# Homo sapiens KRTAP2-1 – Keratin-associated protein 2-1

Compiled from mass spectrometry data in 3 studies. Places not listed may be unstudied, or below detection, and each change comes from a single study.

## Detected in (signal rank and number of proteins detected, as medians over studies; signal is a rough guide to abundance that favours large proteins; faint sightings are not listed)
• hair shaft; no. 30 of 440 (1 study)
• hair; no. 29 of 54 (1 study)
• melanoma; no. 4800 of 7300 (1 study)